**MSX2 Homeobox protein MSX-2, Homo sapiens**

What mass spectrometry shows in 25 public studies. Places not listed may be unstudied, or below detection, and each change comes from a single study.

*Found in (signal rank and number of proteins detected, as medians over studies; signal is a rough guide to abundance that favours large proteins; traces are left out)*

- BeWo b30 cells: #1300 of 4000 (1 study)
- HFFF-TERT fibroblasts (Homo sapiens with human cytomegalovirus): #2600 of 5800 (1 study)
- hESC-derived organoids: #3100 of 7200 (1 study)
- Flp-In 293 cells: #3900 of 7700 (1 study)
- HCT116 cells: #4700 of 7800 (2 studies, 3300 to 6200)
- embryoid bodies: #5200 of 8900 (1 study)
- AsPC-1 cells: #4600 of 6700 (1 study)
- HEK293T cells: #5100 of 7900 (2 studies, 3700 to 6400)
- HEK293 cells: #6100 of 9200 (3 studies, 2200 to 7000)
- iPSC-derived cardiomyocytes: #7600 of 11000 (1 study)

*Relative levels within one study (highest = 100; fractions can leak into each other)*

- BT-20 cells 100, T47D cells 91, MCF7 cells 54, HCC1419 cells 33, down to SUM149PT cells 11

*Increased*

- embryoid body differentiation vs undifferentiated stem cells — embryoid bodies differentiated from human HS980 embryonic stem cells vs human HS980 embryonic stem cells — 3.1× (n=3)
- MLN4924 (2 µM, 24 h) vs DMSO — human HEK293T cells — 2× (n=3)
- chronic heat stress 39 °C for 1 day vs 37 °C, wild type — human HEK293T cells — 1.7× (n=3)
- chronic heat stress 39 °C for 4 days vs 37 °C, Hsp90α knockout — human HEK293T cells — 2.4× (n=3)
- chronic heat stress 39 °C for 4 days vs 37 °C, Hsp90β knockout — human HEK293T cells — 2.6× (n=3)
- MG132 vs DMSO in cysteine-free medium — human HEK293T cells — 1.7× (n=4)
- MG132 (from 2 h after infection) vs no MG132, in vaccinia virus infection at 12 h — human HFFF-TERT fibroblasts — 1.8× (n=3)
- IFN-γ (24 h) vs no IFN-γ, both with negative control siRNA — human NCI-H1944 lung adenocarcinoma cells — 1.7× (n=3)
- IFN-γ (48 h) vs no IFN-γ, both with negative control siRNA — human NCI-H1944 lung adenocarcinoma cells — 2× (n=3)
- IFN-γ (24 h) vs no IFN-γ, both with PTP4A1 siRNA — human NCI-H1944 lung adenocarcinoma cells — 1.7× (n=3)
- IFN-γ (48 h) vs no IFN-γ, both with PTP4A1 siRNA — human NCI-H1944 lung adenocarcinoma cells — 1.8× (n=3)

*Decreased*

- covalent PIN1 inhibitor CL41 vs DMSO — cultured human cells — 1.5× (n=2)
- COX6B1 knockout vs wild type — human HEK293 cells — quantified only in Wild type (n=3)
- SDHA knockout vs control — human HEK293 cells — 2.3× (n=3)
- tamoxifen-resistant (TAMR) vs parental, both serum-starved and unstimulated — human MCF7 breast cancer cells — 1.7× (n=3)

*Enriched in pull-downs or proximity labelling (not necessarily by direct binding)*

- GFP-NRBP1 pull-down vs wild-type cells (no GFP), untreated — anti-GFP pull-downs from human HEK293 cells — quantified only in GFP-NRBP1 untreated (n=5, technical repeats)

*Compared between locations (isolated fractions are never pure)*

- nuclear fraction vs cytoplasmic fraction — Homo sapiens HEK293F cells — quantified only in nucleus input (n=4)

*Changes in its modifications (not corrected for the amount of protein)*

- S123 phosphorylation (P35548): 10% serum (10 min) vs untreated — human BT-474 cells — 1.8× lower (n=4)
- S123 phosphorylation (P35548): 10% serum (10 min) vs untreated — human HaCaT cells — 2.2× lower (n=4)
- S123 phosphorylation (P35548): 10% serum (10 min) vs untreated — human ML-1 cells — 2.9× lower (n=4)
- S91 phosphorylation (P35548): vvDD-IL2 vaccinia virus infection vs mock — human PANC-1 pancreatic carcinoma cells — 2.3× lower (n=4)